Drosophila melanogaster LD11307p (Dmel\CG8545)

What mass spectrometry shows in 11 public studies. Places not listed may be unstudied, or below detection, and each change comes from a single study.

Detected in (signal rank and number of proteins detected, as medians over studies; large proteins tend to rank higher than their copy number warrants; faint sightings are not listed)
  larva: no. 690 of 5000 (1 study)
  S2R+ cells: no. 1000 of 4200 (1 study)
  prepupa: no. 1500 of 6900 (1 study)
  testis: no. 2300 of 5700 (1 study)

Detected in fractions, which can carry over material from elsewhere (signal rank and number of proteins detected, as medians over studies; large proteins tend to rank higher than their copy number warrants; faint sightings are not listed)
  L2-4 cells, final pellet: no. 140 of 3300 (1 study)
  Kc167 cells, nucleus: no. 420 of 3600 (1 study)
  embryo, nucleus: no. 500 of 3600 (1 study)
  S2 cells, lipid droplets: no. 710 of 4100 (1 study)
  L2-4 cells, chromatin: no. 650 of 3400 (1 study)
  L2-4 cells, membranes: no. 740 of 3900 (1 study)
  L2-4 cells, cytoplasm: no. 800 of 3300 (1 study)
  L2-4 cells, soluble nuclear extract: no. 900 of 3800 (1 study)

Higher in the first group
  Fl(2)d knockdown vs lacZ control knockdown [Drosophila S2R+ cells]: 1.6× (n=4)

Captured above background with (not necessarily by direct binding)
  NTAP-Ph pull-down vs mock pull-down [anti-protein A pull-downs from cryo-milled Drosophila melanogaster embryos]: 4.5× (n=3)
  cytosolic V5-TurboID vs lacZ without TurboID [NeutrAvidin pull-downs of biotinylated proteins from fat body of Drosophila melanogaster larvae 6 h after wing imaginal disc ablation]: 40× (n=3)
  cytosolic V5-TurboID vs lacZ without TurboID [NeutrAvidin pull-downs of biotinylated proteins from fat body of Drosophila melanogaster larvae 0 h after wing imaginal disc ablation]: 18× (n=3)
  cytosolic V5-TurboID vs lacZ without TurboID [NeutrAvidin pull-downs of biotinylated proteins from fat body of non-ablated Drosophila melanogaster larvae, sampled at the 0 h time point]: 11× (n=3)
  H2A.Z-FlagHA pull-down vs control pull-down [anti-FLAG pull-downs from Drosophila melanogaster ovaries]: 4.1× (n=3)
  double-stranded ISD vs single-stranded ISD DNA [nucleic acid affinity pull-downs from lysates of Drosophila melanogaster S2 cells]: quantified only in dsISD DNA (n=3)